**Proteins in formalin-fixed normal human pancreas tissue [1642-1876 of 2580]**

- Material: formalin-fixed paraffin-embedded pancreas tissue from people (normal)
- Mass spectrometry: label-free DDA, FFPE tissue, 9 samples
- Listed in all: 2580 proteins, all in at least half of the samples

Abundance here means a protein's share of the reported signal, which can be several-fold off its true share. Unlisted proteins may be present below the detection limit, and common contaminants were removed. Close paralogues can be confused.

| Rank | Symbol | Share (ppm) |
| --- | --- | --- |
| 1642 | CAMK2D | 44 |
| 1643 | EPB41L1 | 44 |
| 1644 | CDC5L | 44 |
| 1645 | CSNK2B | 44 |
| 1646 | TNKS1BP1 | 44 |
| 1647 | ADPRS | 44 |
| 1648 | PPIL1 | 44 |
| 1649 | HDAC2 | 44 |
| 1650 | TIMM44 | 44 |
| 1651 | PPP3CA | 43 |
| 1652 | ATXN10 | 43 |
| 1653 | GOLGB1 | 43 |
| 1654 | SCRN2 | 43 |
| 1655 | ITGA2B | 43 |
| 1656 | NDUFS7 | 43 |
| 1657 | KNG1 | 43 |
| 1658 | RBM25 | 43 |
| 1659 | HMOX2 | 43 |
| 1660 | DENR | 43 |
| 1661 | CRKL | 43 |
| 1662 | VPS13C | 43 |
| 1663 | CSDE1 | 43 |
| 1664 | NUP205 | 43 |
| 1665 | KYAT3 | 43 |
| 1666 | DNAJA1 | 42 |
| 1667 | PFDN6 | 42 |
| 1668 | HMGCL | 42 |
| 1669 | APOB | 42 |
| 1670 | PRKAA1 | 42 |
| 1671 | RTCA | 42 |
| 1672 | AFDN | 42 |
| 1673 | NDUFB11 | 42 |
| 1674 | SAE1 | 42 |
| 1675 | FKBP9 | 42 |
| 1676 | TBCB | 42 |
| 1677 | METAP2 | 42 |
| 1678 | EIF2B3 | 42 |
| 1679 | GOLGA3 | 42 |
| 1680 | GNAI3 | 41 |
| 1681 | CYP20A1 | 41 |
| 1682 | CTNNA2 | 41 |
| 1683 | ACSL1 | 41 |
| 1684 | PNPT1 | 41 |
| 1685 | NAP1L1 | 41 |
| 1686 | NAPRT | 41 |
| 1687 | NDUFS4 | 41 |
| 1688 | SEC62 | 41 |
| 1689 | PFAS | 41 |
| 1690 | STX7 | 41 |
| 1691 | MAP1S | 41 |
| 1692 | PURB | 41 |
| 1693 | MFGE8 | 41 |
| 1694 | XPOT | 41 |
| 1695 | STIM1 | 41 |
| 1696 | COPS3 | 41 |
| 1697 | ACAD8 | 40 |
| 1698 | LRRFIP1 | 40 |
| 1699 | EEA1 | 40 |
| 1700 | SDR39U1 | 40 |
| 1701 | TUBB3 | 40 |
| 1702 | RBM39 | 40 |
| 1703 | HSP90B2P | 40 |
| 1704 | DNAJC11 | 40 |
| 1705 | CBS | 40 |
| 1706 | SMC3 | 40 |
| 1707 | LSM4 | 40 |
| 1708 | SPAG9 | 40 |
| 1709 | UNC45A | 40 |
| 1710 | DAG1 | 40 |
| 1711 | UBE2I | 40 |
| 1712 | PTRH2 | 40 |
| 1713 | ATP6V1G1 | 39 |
| 1714 | CNN2 | 39 |
| 1715 | TWF2 | 39 |
| 1716 | RANBP2 | 39 |
| 1717 | BET1 | 39 |
| 1718 | CHERP | 39 |
| 1719 | SMU1 | 39 |
| 1720 | NCSTN | 39 |
| 1721 | SRSF10 | 39 |
| 1722 | RCC2 | 39 |
| 1723 | VCAN | 39 |
| 1724 | NUP155 | 39 |
| 1725 | KNS2 | 39 |
| 1726 | CSRP2 | 39 |
| 1727 | ELOC | 39 |
| 1728 | QPRT | 39 |
| 1729 | EIF2B5 | 38 |
| 1730 | GRPEL1 | 38 |
| 1731 | RAB18 | 38 |
| 1732 | APOOL | 38 |
| 1733 | CBX3 | 38 |
| 1734 | PC | 38 |
| 1735 | TOM1 | 38 |
| 1736 | LEMD2 | 38 |
| 1737 | GRB2 | 38 |
| 1738 | ELOB | 38 |
| 1739 | PLS1 | 38 |
| 1740 | NFIC | 38 |
| 1741 | MCFD2 | 38 |
| 1742 | SUN2 | 38 |
| 1743 | RAB5B | 38 |
| 1744 | ATP6V0D1 | 38 |
| 1745 | RER1 | 38 |
| 1746 | STAT1 | 38 |
| 1747 | SGSH | 37 |
| 1748 | SHPK | 37 |
| 1749 | SNRPE | 37 |
| 1750 | HSPA2 | 37 |
| 1751 | TP53I3 | 37 |
| 1752 | PCNA | 37 |
| 1753 | OPLAH | 37 |
| 1754 | LIMS1 | 37 |
| 1755 | CBX5 | 37 |
| 1756 | CPQ | 37 |
| 1757 | UBXN4 | 37 |
| 1758 | PFDN2 | 37 |
| 1759 | SH3GLB1 | 37 |
| 1760 | MIX23 | 37 |
| 1761 | GSS | 37 |
| 1762 | MRPL44 | 37 |
| 1763 | FN3KRP | 37 |
| 1764 | HGS | 37 |
| 1765 | PRPF4 | 37 |
| 1766 | ABCF3 | 37 |
| 1767 | DUSP3 | 37 |
| 1768 | VPS36 | 36 |
| 1769 | RBM8A | 36 |
| 1770 | HLA-A | 36 |
| 1771 | MUC1 | 36 |
| 1772 | DDX46 | 36 |
| 1773 | ZYX | 36 |
| 1774 | CAST | 36 |
| 1775 | CRK | 36 |
| 1776 | MYG1 | 36 |
| 1777 | MTX1 | 36 |
| 1778 | TXNDC12 | 36 |
| 1779 | RBM12 | 36 |
| 1780 | SCAMP1 | 36 |
| 1781 | FLII | 36 |
| 1782 | SNX6 | 36 |
| 1783 | F2 | 36 |
| 1784 | MPC2 | 36 |
| 1785 | ACP2 | 36 |
| 1786 | HMGA1 | 36 |
| 1787 | HNMT | 36 |
| 1788 | ALG9 | 35 |
| 1789 | VAC14 | 35 |
| 1790 | SH3GLB2 | 35 |
| 1791 | SLC43A1 | 35 |
| 1792 | MAN2C1 | 35 |
| 1793 | APOE | 35 |
| 1794 | ERH | 35 |
| 1795 | LDHD | 35 |
| 1796 | VWA8 | 35 |
| 1797 | SFXN2 | 35 |
| 1798 | PCNP | 35 |
| 1799 | NT5C2 | 35 |
| 1800 | WDR11 | 35 |
| 1801 | BPHL | 35 |
| 1802 | HAAO | 35 |
| 1803 | UROD | 35 |
| 1804 | CUL4B | 35 |
| 1805 | TMED6 | 35 |
| 1806 | MRPL19 | 35 |
| 1807 | HPCAL1/HPCA | 35 |
| 1808 | DHTKD1 | 35 |
| 1809 | FXR1 | 35 |
| 1810 | OAT | 35 |
| 1811 | PPOX | 34 |
| 1812 | SEPHS1 | 34 |
| 1813 | UCHL1 | 34 |
| 1814 | CCDC6 | 34 |
| 1815 | AP1M2 | 34 |
| 1816 | SYNJ2BP | 34 |
| 1817 | NUDT9 | 34 |
| 1818 | ESRP1 | 34 |
| 1819 | PFN2 | 34 |
| 1820 | TMEM41B | 34 |
| 1821 | MAVS | 34 |
| 1822 | CD81 | 34 |
| 1823 | TIAL1 | 34 |
| 1824 | MTREX | 34 |
| 1825 | UBAP2L | 34 |
| 1826 | SNRNP40 | 34 |
| 1827 | TOMM40 | 34 |
| 1828 | RHOG | 34 |
| 1829 | MYO5C | 34 |
| 1830 | SMARCC2 | 34 |
| 1831 | DNAJC8 | 34 |
| 1832 | THUMPD1 | 34 |
| 1833 | CHD4 | 34 |
| 1834 | CD9 | 34 |
| 1835 | B2M | 34 |
| 1836 | G3BP2 | 33 |
| 1837 | FN3K | 33 |
| 1838 | LLGL2 | 33 |
| 1839 | DDX19A | 33 |
| 1840 | DCPS | 33 |
| 1841 | GUK1 | 33 |
| 1842 | MYH10 | 33 |
| 1843 | DARS2 | 33 |
| 1844 | CHMP2A | 33 |
| 1845 | CELF1 | 33 |
| 1846 | ACSM3 | 33 |
| 1847 | DKFZp686A01208 | 33 |
| 1848 | NDUFB6 | 33 |
| 1849 | VAV2 | 33 |
| 1850 | ENSA | 33 |
| 1851 | SART3 | 33 |
| 1852 | SUPT5H | 32 |
| 1853 | ARRB1 | 32 |
| 1854 | STAU1 | 32 |
| 1855 | PAFAH1B3 | 32 |
| 1856 | ARL8B | 32 |
| 1857 | VTA1 | 32 |
| 1858 | ABI1 | 32 |
| 1859 | DGLUCY | 32 |
| 1860 | TM9SF1 | 32 |
| 1861 | FUBP3 | 32 |
| 1862 | SCGN | 32 |
| 1863 | METAP1 | 32 |
| 1864 | COA3 | 32 |
| 1865 | U2AF1/U2AF1L4 | 32 |
| 1866 | ENOPH1 | 32 |
| 1867 | FECH | 32 |
| 1868 | COPS7A | 32 |
| 1869 | TIMM13 | 32 |
| 1870 | CCDC90B | 31 |
| 1871 | RBM4/RBM4B | 31 |
| 1872 | L2HGDH | 31 |
| 1873 | PITHD1 | 31 |
| 1874 | MPDU1 | 31 |
| 1875 | ACTL6A | 31 |
| 1876 | DYNC1LI1 | 31 |